# Homo sapiens PDPR – Pyruvate dehydrogenase phosphatase regulatory subunit, mitochondrial [Q8NCN5] (entries 1 to 245 of 736)

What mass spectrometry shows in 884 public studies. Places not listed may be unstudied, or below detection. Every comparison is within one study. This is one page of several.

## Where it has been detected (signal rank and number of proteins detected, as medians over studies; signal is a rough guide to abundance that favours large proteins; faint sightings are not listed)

stem cell-derived cardiomyocyte aggregates: no. 280 of 4000 (1 study)
cervical squamous cell carcinoma cells: no. 450 of 6300 (1 study)
motor cortex: no. 350 of 3000 (1 study)
occipital artery: no. 520 of 4200 (1 study)
temporal artery: no. 540 of 4200 (1 study)
proximal tubular epithelial cells: no. 760 of 6400 (1 study)
GSC456 glioblastoma stem cells: no. 830 of 7000 (1 study)
kidney tubulointerstitium: no. 850 of 6800 (1 study)
SW1710 cells: no. 540 of 2500 (1 study)
midbrain organoids: no. 850 of 6300 (1 study)
oocytes: no. 480 of 1900 (1 study)
valve interstitial cells: no. 980 of 7600 (1 study)
PSN1 cells: no. 1100 of 8900 (1 study)
choroid plexus organoids: no. 1000 of 6300 (1 study)
mammary epithelial and breast cancer cell lines: no. 840 of 4300 (1 study)
DKFZ-BT66 cells: no. 1000 of 5700 (1 study)
DKFZ-BT40 cells: no. 1000 of 5600 (1 study)
KURAMOCHI cells: no. 990 of 5100 (1 study)
LS180 cells: no. 1500 of 11000 (1 study)
skin tumor: no. 1200 of 6500 (1 study)
peripheral blood mononuclear cells: no. 1100 of 6100 (4 studies, 370 to 3900)
NALM-6 cells: no. 1300 of 8100 (1 study)
LNCaP AI cells: no. 1200 of 6700 (1 study)
right atrium: no. 1100 of 5200 (2 studies, 1000 to 1200)
N/TERT-1 keratinocytes: no. 1300 of 6900 (1 study)
VM-Cub-1 cells: no. 750 of 2400 (1 study)
heart left ventricle: no. 1200 of 5500 (3 studies, 730 to 1300)
2-cell embryo: no. 1200 of 6100 (1 study)
left ventricle: no. 1100 of 5000 (5 studies, 1000 to 1500)
THP-1 macrophages (Homo sapiens with Vaccinia virus): no. 1400 of 7200 (1 study)
chronic lymphocytic leukemia cells: no. 1000 of 3800 (3 studies, 720 to 1500)
NCI-H929 cells: no. 1500 of 8500 (1 study)
HBLAK cells: no. 800 of 2400 (1 study)
left ventricle myocardium: no. 860 of 2700 (2 studies, 760 to 950)
interventricular septum: no. 1200 of 5400 (1 study)
kidney tubules: no. 1200 of 5000 (1 study)
PNT1A cells: no. 1200 of 5300 (1 study)
induced hepatocytes: no. 1300 of 5900 (1 study)
A549-ACE2 cells: no. 1400 of 6300 (1 study)
left atrium: no. 1300 of 5300 (1 study)
BT-20 cells: no. 1300 of 6000 (2 studies, 730 to 2000)
HFFF2 cells (Homo sapiens with Human betaherpesvirus 5): no. 1400 of 6800 (1 study)
germinal vesicle oocytes: no. 1400 of 6000 (1 study)
T24 cells: no. 1600 of 7700 (2 studies, 1000 to 2100)
RD cells: no. 1600 of 7700 (2 studies, 1100 to 2000)
MEG-01 cells: no. 1500 of 7300 (2 studies, 1000 to 2000)
C3A cells: no. 1100 of 3400 (1 study)
NB1 cells: no. 1700 of 8300 (2 studies, 1200 to 2100)
testis: no. 1400 of 5700 (1 study)
pleura: no. 1400 of 5500 (1 study)
lung adenocarcinoma cells: no. 1500 of 7100 (2 studies, 1200 to 1900)
A549-ACE2 cells (Homo sapiens with Severe acute respiratory syndrome coronavirus 2): no. 1500 of 6300 (1 study)
iPSC-derived microglia: no. 1500 of 6500 (3 studies, 1400 to 1500)
CD4+CCR6+ T cells: no. 1300 of 5000 (1 study)
KM12L4a cells: no. 1400 of 5600 (1 study)
AML blasts: no. 1400 of 5800 (2 studies, 1100 to 1800)
paraganglioma: no. 1100 of 3500 (1 study)
myospheres: no. 950 of 2500 (1 study)
iPSC-derived macrophages: no. 1400 of 5300 (3 studies, 790 to 2100)
RH36 cells: no. 1200 of 4300 (1 study)
HLE-B3 cells: no. 1300 of 4600 (1 study)
HFFF2 cells: no. 1600 of 6700 (1 study)
IGROV1 cells: no. 1400 of 5200 (1 study)
kidney tubular epithelial cells: no. 1900 of 9200 (1 study)
WM239A cells: no. 1700 of 7200 (1 study)
giant cell tumor of bone cells: no. 1700 of 7000 (1 study)
EA.hy926 cells: no. 1800 of 7900 (2 studies, 1400 to 2200)
kidney cortex: no. 1400 of 4600 (2 studies, 1200 to 1600)
glioblastoma cells: no. 1700 of 6800 (4 studies, 700 to 2800)
Hs 578T cells: no. 1500 of 5600 (2 studies, 1000 to 2000)
naive T cells: no. 1500 of 5400 (1 study)
fibroblasts (Homo sapiens with Human betaherpesvirus 5): no. 1700 of 6900 (1 study)
NCI-H838 cells: no. 1100 of 3100 (1 study)
memory T cells: no. 1500 of 5500 (1 study)
SiHa cells (Homo sapiens with Human papillomavirus type 16): no. 1300 of 3900 (1 study)
NCI-H292 cells: no. 940 of 2000 (1 study)
U251 cells: no. 1500 of 5400 (3 studies, 1200 to 1700)
bone marrow plasma cells: no. 1600 of 5900 (1 study)
iPSC-derived cardioids: no. 1400 of 4600 (1 study)
synovial membrane: no. 1800 of 7000 (1 study)
U2OS cells: no. 1500 of 5000 (19 studies, middle half 1200 to 1900)
dermal microvascular endothelial cells: no. 1700 of 6700 (2 studies, 1100 to 2300)
UPMD2 cells: no. 1200 of 3200 (1 study)
pericytes: no. 1700 of 6500 (1 study)
kidney: no. 1400 of 3900 (5 studies, 1100 to 2100)
Ewing sarcoma cells: no. 1900 of 7300 (1 study)
OVSAHO cells: no. 1500 of 5000 (1 study)
embryoid bodies: no. 1900 of 7200 (1 study)
craniopharyngioma: no. 1300 of 3600 (1 study)
HFFF-TERT fibroblasts (Homo sapiens with Human betaherpesvirus 5): no. 1900 of 7000 (2 studies, 1600 to 2100)
placenta barrier model: no. 1900 of 7000 (1 study)
LX-2 cells: no. 1900 of 7300 (2 studies, 1700 to 2200)
skin mast cells: no. 1200 of 2900 (1 study)
92-1 cells: no. 1200 of 2900 (1 study)
HT-1080 cells: no. 2100 of 8500 (2 studies, 1900 to 2300)
iPSC-derived neuronal cells: no. 2000 of 7600 (1 study)
right ventricle myocardium: no. 1200 of 2600 (1 study)
adrenal gland: no. 1900 of 6900 (2 studies, 1400 to 2400)
diffuse intrinsic pontine glioma cells: no. 1400 of 3800 (1 study)
DAOY cells: no. 1900 of 7000 (1 study)
adipose tissue mast cells: no. 1300 of 3000 (1 study)
pancreatic cancer cells: no. 1800 of 6300 (3 studies, 1500 to 3100)
MEL202 R625G-DEG cells: no. 2100 of 7900 (1 study)
KYSE-270 cells: no. 2100 of 8300 (1 study)
right atrial appendage: no. 1500 of 3900 (1 study)
skeletal muscle myotubes: no. 1400 of 3400 (2 studies, 940 to 1800)
DU145 cells: no. 1900 of 6200 (2 studies, 710 to 3000)
Huh7 cells (Homo sapiens with MERS coronavirus): no. 2000 of 6900 (1 study)
iPSC-derived astrocytes: no. 2000 of 6800 (4 studies, 770 to 3100)
BT-549 cells: no. 2000 of 7000 (3 studies, 1100 to 2000)
astrocytes: no. 1800 of 5600 (1 study)
urothelial tumor cells: no. 1500 of 3700 (1 study)
iPSC-derived cardiomyocytes: no. 1900 of 6200 (5 studies, 1600 to 2800)
heart: no. 1600 of 4200 (3 studies, 1400 to 1600)
SNU-C5 cells (Homo sapiens with Escherichia coli): no. 2300 of 9100 (1 study)
H1299 cells: no. 2100 of 7300 (3 studies, 1300 to 3000)
prostate cancer cells: no. 2200 of 8400 (2 studies, 770 to 3700)
RKO cells: no. 2000 of 6500 (6 studies, 740 to 2600)
AML cells: no. 1900 of 5800 (4 studies, 1800 to 3200)
myocardium: no. 1300 of 2800 (1 study)
differentiated neurons: no. 1400 of 3200 (1 study)
thoracic aorta: no. 2000 of 6800 (1 study)
acute myeloid leukemia cells: no. 1600 of 4300 (1 study)
SK-OV-3 cells: no. 1700 of 4800 (3 studies, 1500 to 2000)
pancreatic islets: no. 1900 of 5800 (2 studies, 1100 to 2700)
osteosarcoma cells: no. 2100 of 7100 (1 study)
stem cell-derived cerebral organoids: no. 1900 of 5600 (1 study)
A-498 cells: no. 2100 of 7400 (1 study)
JHOC-5 cells: no. 2100 of 6900 (2 studies, 1900 to 2300)
MDA-MB-435 cells: no. 1100 of 2000 (1 study)
JJN-3 cells: no. 2300 of 8400 (1 study)
HepG2 cells: no. 1900 of 6000 (20 studies, middle half 1600 to 2300)
foreskin fibroblasts: no. 1800 of 5100 (2 studies, 1700 to 1900)
U-87 MG cells: no. 1800 of 5200 (4 studies, 1400 to 1900)
Caco-2 cells: no. 1800 of 5200 (5 studies, 1400 to 2800)
placenta: no. 1300 of 2500 (1 study)
OV231 cells: no. 2100 of 7200 (1 study)
lentoid bodies: no. 2400 of 8700 (1 study)
astrocytes (Homo sapiens with Human immunodeficiency virus 1 with Severe acute respiratory syndrome coronavirus 2): no. 1900 of 5600 (1 study)
H441 cells: no. 2200 of 7600 (3 studies, 1700 to 2700)
GP2d cells: no. 2000 of 6200 (1 study)
iPSC-derived endothelial cells: no. 2100 of 6700 (1 study)
1BR3-hTERT cells: no. 2200 of 7400 (1 study)
bladder cancer cell lines: no. 1800 of 4900 (1 study)
ARPE-19 cells: no. 2100 of 6600 (2 studies, 1600 to 2500)
endothelial colony forming cells: no. 2300 of 8300 (1 study)
MCF10A cells: no. 2100 of 6800 (6 studies, 1900 to 2900)
peripheral blood AML blasts: no. 1900 of 5500 (1 study)
SW1990 cells: no. 2200 of 7000 (1 study)
SNU-C5 cells: no. 2300 of 8000 (1 study)
peripheral blood leukemia cells: no. 1900 of 5600 (3 studies, 1500 to 2200)
sperm: no. 1800 of 5000 (4 studies, 1200 to 2700)
fibroblasts: no. 2200 of 7300 (3 studies, 2100 to 3000)
BE(2)-C cells: no. 2200 of 7400 (1 study)
embryonic stem cells: no. 2200 of 7200 (5 studies, 1500 to 2700)
TEX cells: no. 2200 of 6800 (1 study)
blastocyst: no. 2000 of 5800 (1 study)
CD34+ hematopoietic stem/progenitor cells: no. 2200 of 7000 (1 study)
neural stem cells: no. 2400 of 8400 (2 studies, 2200 to 2700)
astrocytes (Homo sapiens with Severe acute respiratory syndrome coronavirus 2): no. 2000 of 5600 (1 study)
carotid artery: no. 1200 of 2200 (1 study)
pancreatic tumor: no. 2400 of 8200 (2 studies, 2200 to 2600)
Huh7 cells: no. 2300 of 7400 (9 studies, middle half 2000 to 3100)
endometrium: no. 1700 of 4000 (1 study)
MIA PaCa-2 cells: no. 2100 of 6100 (7 studies, 1300 to 3100)
Huh7 cells (Homo sapiens with Severe acute respiratory syndrome coronavirus 2): no. 2300 of 7600 (1 study)
pericytes (Homo sapiens with Human immunodeficiency virus 1 with Severe acute respiratory syndrome coronavirus 2): no. 2200 of 6500 (1 study)
Panc 10.05 cells: no. 2000 of 5500 (1 study)
HUVEC: no. 2300 of 7500 (4 studies, 2200 to 2800)
pancreas: no. 2100 of 6200 (3 studies, 2100 to 2500)
LGG275 astrocytoma cells: no. 2000 of 5300 (1 study)
293T cells (Homo sapiens with Severe acute respiratory syndrome coronavirus 2): no. 2400 of 7600 (1 study)
293T cells: no. 2400 of 7600 (1 study)
adrenal medulla: no. 1300 of 2400 (1 study)
anterior lens capsule: no. 2000 of 5500 (1 study)
PC-3 cells: no. 2200 of 6400 (9 studies, middle half 2000 to 3000)
liver endothelial cells: no. 2500 of 8400 (1 study)
macrophages: no. 1600 of 3600 (2 studies, 1200 to 2000)
OCI-Ly1 cells: no. 2400 of 7900 (1 study)
Huh7 cells (Homo sapiens with SARS coronavirus): no. 2200 of 6500 (1 study)
OVCAR-8 cells: no. 2200 of 6300 (2 studies, 1600 to 2800)
EBC-1 cells: no. 2300 of 7100 (1 study)
medulloblastoma: no. 2400 of 7700 (2 studies, 1800 to 3000)
differentiated neural progenitor cells: no. 2100 of 5900 (1 study)
MRC-5 cells (Homo sapiens with Simian adenovirus Y25 with Severe acute respiratory syndrome coronavirus 2): no. 2100 of 5900 (1 study)
QH cells: no. 1600 of 3500 (1 study)
pericytes (Homo sapiens with Severe acute respiratory syndrome coronavirus 2): no. 2200 of 6500 (1 study)
CaOV3 cells: no. 2000 of 5000 (1 study)
dermis: no. 1400 of 2500 (2 studies, 1100 to 1700)
blood outgrowth endothelial cells: no. 2500 of 8300 (1 study)
Merkel cell carcinoma xenograft tumor (Homo sapiens with Mus musculus): no. 2800 of 11000 (1 study)
A375 cells: no. 2100 of 6000 (13 studies, middle half 1800 to 2400)
melanoma: no. 2400 of 7300 (3 studies, 1200 to 3200)
colorectal cancer organoids: no. 2200 of 6300 (2 studies, 2100 to 2300)
HepaRG cells: no. 1400 of 2400 (1 study)
induced pluripotent stem cells: no. 2400 of 7700 (15 studies, middle half 2100 to 2800)
cerebral organoids: no. 2200 of 6100 (7 studies, 1300 to 5200)
SK-N-BE(2) cells: no. 2300 of 6600 (2 studies, 2000 to 2500)
KM12SM cells: no. 2300 of 6700 (1 study)
iPSC-derived neural cells: no. 2500 of 8300 (1 study)
SCaBER cells: no. 2100 of 5400 (1 study)
prostate cancer organoids: no. 2400 of 7100 (1 study)
cardiac endothelial cells: no. 2600 of 8400 (1 study)
PEO1 cells: no. 2200 of 6300 (1 study)
MV4-11 cells: no. 2400 of 7000 (4 studies, 2200 to 3300)
Capan-2 cells: no. 2000 of 4900 (1 study)
MOLT-4 cells: no. 2100 of 5600 (2 studies, 1800 to 2400)
Hs 766T cells: no. 1500 of 2700 (1 study)
aortic endothelial cells: no. 2200 of 6100 (2 studies, 1500 to 3000)
1321N1 cells: no. 3000 of 11000 (1 study)
skin-derived mast cells: no. 1800 of 4100 (1 study)
RC-K8 cells: no. 2500 of 7800 (1 study)
HFFF-TERT fibroblasts (Homo sapiens with human cytomegalovirus): no. 2200 of 5800 (1 study)
MRC-5 cells: no. 2200 of 5900 (1 study)
left atrial appendage: no. 1300 of 2200 (1 study)
ES-2 cells: no. 2000 of 4800 (1 study)
SW620 cells: no. 2300 of 6700 (4 studies, 1600 to 2700)
T-ALL cells: no. 2500 of 7500 (1 study)
CD4+ T cells: no. 2500 of 7700 (2 studies, 2500 to 2600)
monocyte-derived macrophages: no. 2200 of 5700 (6 studies, 1300 to 3800)
tumor pericytes: no. 2100 of 5600 (1 study)
skeletal muscle: no. 1900 of 4200 (5 studies, 1200 to 3200)
HMy2.C1R cells: no. 2500 of 7700 (1 study)
SW1463 cells: no. 2700 of 8600 (1 study)
SEM cells: no. 2600 of 8100 (1 study)
OVCAR-3 cells: no. 2700 of 8700 (2 studies, 2200 to 3200)
H4 cells: no. 2100 of 5100 (1 study)
cardiac organoids: no. 2100 of 5200 (2 studies, 1600 to 2600)
prefrontal cortex: no. 2700 of 8500 (1 study)
HCT116 cells: no. 2300 of 6100 (22 studies, middle half 1900 to 2500)
SU.86.86 cells: no. 2600 of 7900 (1 study)
organotypic epidermis: no. 2400 of 6700 (1 study)
retinal pigment epithelium: no. 2500 of 7100 (1 study)
HFFF-TERT fibroblasts: no. 2500 of 6900 (2 studies, 2300 to 2700)
HFFF-TERT fibroblasts (Homo sapiens with Vaccinia virus): no. 2500 of 6900 (2 studies, 2300 to 2600)
SK-MEL-28 cells: no. 3100 of 11000 (1 study)
LS1034 cells: no. 2600 of 7900 (1 study)
iPSC-derived cardiac cells: no. 2500 of 6800 (1 study)
WaGa cells (Homo sapiens with Merkel cell polyomavirus): no. 1900 of 4200 (1 study)
endothelial cells: no. 2000 of 4300 (1 study)
fibroblasts (Homo sapiens with human cytomegalovirus): no. 2400 of 6600 (1 study)
urothelial tumoroids: no. 1900 of 3800 (1 study)
KM12C cells: no. 2500 of 6800 (1 study)
MO3.13 cells: no. 1500 of 2400 (2 studies, 1200 to 1800)
nasal mucosa: no. 1900 of 4000 (1 study)